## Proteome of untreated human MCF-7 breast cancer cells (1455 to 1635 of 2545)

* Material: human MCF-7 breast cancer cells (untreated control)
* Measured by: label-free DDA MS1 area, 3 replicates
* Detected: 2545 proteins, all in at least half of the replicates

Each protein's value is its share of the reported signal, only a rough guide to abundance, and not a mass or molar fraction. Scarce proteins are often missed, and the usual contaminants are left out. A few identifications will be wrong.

| Rank | Gene | Protein | Share (ppm) | Seen in |
| --- | --- | --- | --- | --- |
| 1455 | MRPL15 | Large ribosomal subunit protein uL15m | 69 | 3/3 |
| 1456 | MYG1 | MYG1 exonuclease | 69 | 3/3 |
| 1457 | PELP1 | Proline-, glutamic acid- and leucine-rich protein 1 | 69 | 3/3 |
| 1458 | GDI1 | Rab GDP dissociation inhibitor alpha | 68 | 3/3 |
| 1459 | ABHD14B | Putative protein-lysine deacylase ABHD14B | 68 | 3/3 |
| 1460 | MCTS1 | Malignant T-cell-amplified sequence 1 | 68 | 3/3 |
| 1461 | EMC7 | Endoplasmic reticulum membrane protein complex subunit 7 | 68 | 3/3 |
| 1462 | IPO7 | Importin-7 | 68 | 3/3 |
| 1463 | LASP1 | LIM and SH3 domain protein 1 | 68 | 3/3 |
| 1464 | MRPS22 | Small ribosomal subunit protein mS22 | 68 | 3/3 |
| 1465 | MRPL13 | Large ribosomal subunit protein uL13m | 68 | 3/3 |
| 1466 | MRPS23 | Small ribosomal subunit protein mS23 | 67 | 3/3 |
| 1467 | MRPS7 | Small ribosomal subunit protein uS7m | 67 | 3/3 |
| 1468 | PCNP | PEST proteolytic signal-containing nuclear protein | 67 | 3/3 |
| 1469 | BID | BH3-interacting domain death agonist | 67 | 3/3 |
| 1470 | SH3PXD2B | SH3 and PX domain-containing protein 2B | 67 | 3/3 |
| 1471 | POLR2A | DNA-directed RNA polymerase II subunit RPB1 | 67 | 3/3 |
| 1472 | RBM10 | RNA-binding protein 10 | 67 | 3/3 |
| 1473 | COL1A1 | Collagen alpha-1(I) chain | 67 | 3/3 |
| 1474 | MRPL50 | Large ribosomal subunit protein mL50 | 67 | 3/3 |
| 1475 | LAMTOR1 | Ragulator complex protein LAMTOR1 | 67 | 3/3 |
| 1476 | ARPC5L | Actin-related protein 2/3 complex subunit 5-like protein | 67 | 3/3 |
| 1477 | RABL3 | Rab-like protein 3 | 67 | 3/3 |
| 1478 | RRP9 | U3 small nucleolar RNA-interacting protein 2 | 67 | 3/3 |
| 1479 | LAD1 | Ladinin-1 | 67 | 3/3 |
| 1480 | OXCT1 | Succinyl-CoA:3-ketoacid coenzyme A transferase 1, mitochondrial | 66 | 3/3 |
| 1481 | KDM1A | Lysine-specific histone demethylase 1A | 66 | 3/3 |
| 1482 | GLOD4 | Glyoxalase domain-containing protein 4 | 66 | 3/3 |
| 1483 | NDUFB5 | NADH dehydrogenase [ubiquinone] 1 beta subcomplex subunit 5, mitochondrial | 66 | 3/3 |
| 1484 | DNTTIP2 | Deoxynucleotidyltransferase terminal-interacting protein 2 | 66 | 3/3 |
| 1485 | GNS | N-acetylglucosamine-6-sulfatase | 66 | 3/3 |
| 1486 | OS9 | Protein OS-9 | 66 | 3/3 |
| 1487 | ALCAM | CD166 antigen | 66 | 3/3 |
| 1488 | CCAR2 | Cell cycle and apoptosis regulator protein 2 | 66 | 3/3 |
| 1489 | CAD | Multifunctional protein CAD | 66 | 3/3 |
| 1490 | SERPINB5 | Serpin B5 | 66 | 3/3 |
| 1491 | DHODH | Dihydroorotate dehydrogenase (quinone), mitochondrial | 65 | 3/3 |
| 1492 | PAXX | Protein PAXX | 65 | 3/3 |
| 1493 | PDCD6IP | Programmed cell death 6-interacting protein | 65 | 3/3 |
| 1494 | POLR2C | DNA-directed RNA polymerase II subunit RPB3 | 65 | 3/3 |
| 1495 | DPYSL2 | Dihydropyrimidinase-related protein 2 | 65 | 3/3 |
| 1496 | CCDC12 | Coiled-coil domain-containing protein 12 | 65 | 3/3 |
| 1497 | ACAT2 | Acetyl-CoA acetyltransferase, cytosolic | 64 | 3/3 |
| 1498 | DNAJC9 | DnaJ homolog subfamily C member 9 | 64 | 3/3 |
| 1499 | IST1 | IST1 homolog | 64 | 3/3 |
| 1500 | MRPL41 | Large ribosomal subunit protein mL41 | 64 | 3/3 |
| 1501 | UTP4 | U3 small nucleolar RNA-associated protein 4 homolog | 64 | 3/3 |
| 1502 | MRPL37 | Large ribosomal subunit protein mL37 | 64 | 3/3 |
| 1503 | SLC44A2 | Choline transporter-like protein 2 | 64 | 3/3 |
| 1504 | LLPH | Protein LLP homolog | 64 | 3/3 |
| 1505 | ALG5 | Dolichyl-phosphate beta-glucosyltransferase | 64 | 3/3 |
| 1506 | SFN | 14-3-3 protein sigma | 64 | 3/3 |
| 1507 | NRAS | GTPase NRas | 64 | 3/3 |
| 1508 | PAFAH1B2 | Platelet-activating factor acetylhydrolase IB subunit alpha2 | 64 | 3/3 |
| 1509 | SMU1 | WD40 repeat-containing protein SMU1 | 64 | 3/3 |
| 1510 | TBL2 | Transducin beta-like protein 2 | 63 | 3/3 |
| 1511 | GLYR1 | Cytokine-like nuclear factor N-PAC | 63 | 3/3 |
| 1512 | PMPCA | Mitochondrial-processing peptidase subunit alpha | 63 | 3/3 |
| 1513 | ADSL | Adenylosuccinate lyase | 63 | 3/3 |
| 1514 | ALDH1B1 | Aldehyde dehydrogenase X, mitochondrial | 63 | 3/3 |
| 1515 | NUP98 | Nuclear pore complex protein Nup98-Nup96 | 63 | 3/3 |
| 1516 | PPP2R2A | Serine/threonine-protein phosphatase 2A 55 kDa regulatory subunit B alpha isoform | 63 | 3/3 |
| 1517 | DNAJA2 | DnaJ homolog subfamily A member 2 | 63 | 3/3 |
| 1518 | PRAF2 | PRA1 family protein 2 | 63 | 3/3 |
| 1519 | AK4 | Adenylate kinase 4, mitochondrial | 63 | 3/3 |
| 1520 | FAM136A | Protein FAM136A | 63 | 3/3 |
| 1521 | PWP2 | Periodic tryptophan protein 2 homolog | 63 | 3/3 |
| 1522 | RMDN1 | Regulator of microtubule dynamics protein 1 | 63 | 3/3 |
| 1523 | FDFT1 | Squalene synthase | 63 | 3/3 |
| 1524 | SYNJ2BP | Synaptojanin-2-binding protein | 63 | 3/3 |
| 1525 | FLOT2 | Flotillin-2 | 63 | 3/3 |
| 1526 | NENF | Neudesin | 63 | 3/3 |
| 1527 | PURA | Transcriptional activator protein Pur-alpha | 63 | 3/3 |
| 1528 | NOL9 | Polynucleotide 5'-hydroxyl-kinase NOL9 | 62 | 3/3 |
| 1529 | ATXN2L | Ataxin-2-like protein | 62 | 3/3 |
| 1530 | PRPF31 | U4/U6 small nuclear ribonucleoprotein Prp31 | 62 | 3/3 |
| 1531 | CLPTM1 | Putative lipid scramblase CLPTM1 | 62 | 3/3 |
| 1532 | GADD45GIP1 | Large ribosomal subunit protein mL64 | 62 | 3/3 |
| 1533 | STXBP2 | Syntaxin-binding protein 2 | 62 | 3/3 |
| 1534 | ITGA3 | Integrin alpha-3 | 62 | 3/3 |
| 1535 | TUBA1C | Tubulin alpha-1C chain | 62 | 3/3 |
| 1536 | PMPCB | Mitochondrial-processing peptidase subunit beta | 62 | 3/3 |
| 1537 | RPA1 | Replication protein A 70 kDa DNA-binding subunit | 62 | 3/3 |
| 1538 | TTC1 | Tetratricopeptide repeat protein 1 | 62 | 3/3 |
| 1539 | ARPC3 | Actin-related protein 2/3 complex subunit 3 | 62 | 3/3 |
| 1540 | LSM4 | U6 snRNA-associated Sm-like protein LSm4 | 62 | 3/3 |
| 1541 | AK1 | Adenylate kinase isoenzyme 1 | 62 | 3/3 |
| 1542 | C3 | Complement C3 | 62 | 3/3 |
| 1543 | VPS26A | Vacuolar protein sorting-associated protein 26A | 62 | 3/3 |
| 1544 | EIF3E | Eukaryotic translation initiation factor 3 subunit E | 62 | 3/3 |
| 1545 | FKBP8 | Peptidyl-prolyl cis-trans isomerase FKBP8 | 62 | 3/3 |
| 1546 | RAB3D | Ras-related protein Rab-3D | 61 | 3/3 |
| 1547 | SLC5A6 | Sodium-dependent multivitamin transporter | 61 | 3/3 |
| 1548 | SMARCC2 | SWI/SNF complex subunit SMARCC2 | 61 | 3/3 |
| 1549 | UBA2 | SUMO-activating enzyme subunit 2 | 61 | 3/3 |
| 1550 | DDX39A | ATP-dependent RNA helicase DDX39A | 61 | 3/3 |
| 1551 | MSI2 | RNA-binding protein Musashi homolog 2 | 61 | 3/3 |
| 1552 | PPP6C | Serine/threonine-protein phosphatase 6 catalytic subunit | 61 | 3/3 |
| 1553 | TKFC | Triokinase/FMN cyclase | 60 | 3/3 |
| 1554 | PFKM | ATP-dependent 6-phosphofructokinase, muscle type | 60 | 3/3 |
| 1555 | DYNC1I2 | Cytoplasmic dynein 1 intermediate chain 2 | 60 | 3/3 |
| 1556 | SEPHS1 | Selenide, water dikinase 1 | 60 | 3/3 |
| 1557 | ABAT | 4-aminobutyrate aminotransferase, mitochondrial | 60 | 3/3 |
| 1558 | NSUN2 | RNA cytosine C(5)-methyltransferase NSUN2 | 60 | 3/3 |
| 1559 | POLR2B | DNA-directed RNA polymerase II subunit RPB2 | 60 | 3/3 |
| 1560 | STX5 | Syntaxin-5 | 60 | 3/3 |
| 1561 | PRRC1 | Protein PRRC1 | 60 | 3/3 |
| 1562 | TRIP10 | Cdc42-interacting protein 4 | 60 | 3/3 |
| 1563 | FDXR | NADPH:adrenodoxin oxidoreductase, mitochondrial | 60 | 3/3 |
| 1564 | CZIB | CXXC motif containing zinc binding protein | 60 | 3/3 |
| 1565 | RANBP3 | Ran-binding protein 3 | 60 | 3/3 |
| 1566 | PSIP1 | PC4 and SFRS1-interacting protein | 60 | 3/3 |
| 1567 | CELF1 | CUGBP Elav-like family member 1 | 60 | 3/3 |
| 1568 | RABGGTA | Geranylgeranyl transferase type-2 subunit alpha | 60 | 3/3 |
| 1569 | PRPS2 | Ribose-phosphate pyrophosphokinase 2 | 60 | 3/3 |
| 1570 | DNAJB4 | DnaJ homolog subfamily B member 4 | 60 | 3/3 |
| 1571 | NIT2 | Omega-amidase NIT2 | 59 | 3/3 |
| 1572 | TSR1 | Pre-rRNA-processing protein TSR1 homolog | 59 | 3/3 |
| 1573 | SCARB2 | Lysosome membrane protein 2 | 59 | 3/3 |
| 1574 | TMEM214 | Transmembrane protein 214 | 59 | 3/3 |
| 1575 | AP2M1 | AP-2 complex subunit mu | 59 | 3/3 |
| 1576 | CHD4 | Chromodomain-helicase-DNA-binding protein 4 | 59 | 3/3 |
| 1577 | API5 | Apoptosis inhibitor 5 | 59 | 3/3 |
| 1578 | SNCG | Gamma-synuclein | 59 | 3/3 |
| 1579 | LUC7L3 | Luc7-like protein 3 | 59 | 3/3 |
| 1580 | MTCL3 | Microtubule cross-linking factor 3 | 59 | 3/3 |
| 1581 | UFM1 | Ubiquitin-fold modifier 1 | 59 | 3/3 |
| 1582 | EIF3K | Eukaryotic translation initiation factor 3 subunit K | 59 | 3/3 |
| 1583 | SLK | STE20-like serine/threonine-protein kinase | 59 | 3/3 |
| 1584 | PTBP3 | Polypyrimidine tract-binding protein 3 | 59 | 3/3 |
| 1585 | RSL24D1 | Probable ribosome biogenesis protein RLP24 | 59 | 3/3 |
| 1586 | PLOD2 | Procollagen-lysine,2-oxoglutarate 5-dioxygenase 2 | 59 | 3/3 |
| 1587 | GRN | Progranulin | 59 | 3/3 |
| 1588 | C12orf57 | Protein C10 | 59 | 3/3 |
| 1589 | CCAR1 | Cell division cycle and apoptosis regulator protein 1 | 58 | 3/3 |
| 1590 | LYPLA1 | Acyl-protein thioesterase 1 | 58 | 3/3 |
| 1591 | S100A9 | Protein S100-A9 | 58 | 3/3 |
| 1592 | PGP | Glycerol-3-phosphate phosphatase | 58 | 3/3 |
| 1593 | CLINT1 | Clathrin interactor 1 | 58 | 3/3 |
| 1594 | TRIR | Telomerase RNA component interacting RNase | 58 | 3/3 |
| 1595 | SNRPA | U1 small nuclear ribonucleoprotein A | 58 | 3/3 |
| 1596 | HCN1 | Potassium/sodium hyperpolarization-activated cyclic nucleotide-gated channel 1 | 58 | 3/3 |
| 1597 | MAPK3 | Mitogen-activated protein kinase 3 | 58 | 3/3 |
| 1598 | UBXN4 | UBX domain-containing protein 4 | 58 | 3/3 |
| 1599 | CTPS1 | CTP synthase 1 | 58 | 3/3 |
| 1600 | LBR | Delta(14)-sterol reductase LBR | 58 | 3/3 |
| 1601 | PPME1 | Protein phosphatase methylesterase 1 | 58 | 3/3 |
| 1602 | STX4 | Syntaxin-4 | 58 | 3/3 |
| 1603 | TUBB4A | Tubulin beta-4A chain | 58 | 2/3 |
| 1604 | VASP | Vasodilator-stimulated phosphoprotein | 58 | 3/3 |
| 1605 | MYDGF | Myeloid-derived growth factor | 58 | 3/3 |
| 1606 | ATG3 | Ubiquitin-like-conjugating enzyme ATG3 | 58 | 3/3 |
| 1607 | AKR1C2 | Aldo-keto reductase family 1 member C2 | 58 | 3/3 |
| 1608 | CTNND1 | Catenin delta-1 | 57 | 3/3 |
| 1609 | SELENBP1 | Methanethiol oxidase | 57 | 3/3 |
| 1610 | SPTBN1 | Spectrin beta chain, non-erythrocytic 1 | 57 | 3/3 |
| 1611 | SEPTIN8 | Septin-8 | 57 | 3/3 |
| 1612 | ABCC1 | Multidrug resistance-associated protein 1 | 57 | 3/3 |
| 1613 | STOM | Stomatin | 57 | 3/3 |
| 1614 | PPIF | Peptidyl-prolyl cis-trans isomerase F, mitochondrial | 57 | 3/3 |
| 1615 | LGALS3BP | Galectin-3-binding protein | 57 | 3/3 |
| 1616 | MPRIP | Myosin phosphatase Rho-interacting protein | 57 | 3/3 |
| 1617 | VAMP8 | Vesicle-associated membrane protein 8 | 57 | 3/3 |
| 1618 | DDX23 | Probable ATP-dependent RNA helicase DDX23 | 57 | 3/3 |
| 1619 | DECR2 | Peroxisomal 2,4-dienoyl-CoA reductase [(3E)-enoyl-CoA-producing] | 56 | 3/3 |
| 1620 | SOD2 | Superoxide dismutase [Mn], mitochondrial | 56 | 3/3 |
| 1621 | GBE1 | 1,4-alpha-glucan-branching enzyme | 56 | 3/3 |
| 1622 | ATP12A | Potassium-transporting ATPase alpha chain 2 | 56 | 3/3 |
| 1623 | ATP1A4 | Sodium/potassium-transporting ATPase subunit alpha-4 | 56 | 3/3 |
| 1624 | MARCHF5 | E3 ubiquitin-protein ligase MARCHF5 | 56 | 3/3 |
| 1625 | RIDA | 2-iminobutanoate/2-iminopropanoate deaminase | 56 | 3/3 |
| 1626 | ANXA1 | Annexin A1 | 56 | 3/3 |
| 1627 | RAB21 | Ras-related protein Rab-21 | 56 | 3/3 |
| 1628 | ACOT9 | Acyl-coenzyme A thioesterase 9, mitochondrial | 56 | 3/3 |
| 1629 | TIMM29 | Mitochondrial import inner membrane translocase subunit Tim29 | 56 | 3/3 |
| 1630 | BUB3 | Mitotic checkpoint protein BUB3 | 56 | 3/3 |
| 1631 | RNPEP | Aminopeptidase B | 55 | 3/3 |
| 1632 | RBM34 | RNA-binding protein 34 | 55 | 3/3 |
| 1633 | NUP88 | Nuclear pore complex protein Nup88 | 55 | 3/3 |
| 1634 | TLN2 | Talin-2 | 55 | 3/3 |
| 1635 | MOV10 | Helicase MOV-10 | 55 | 3/3 |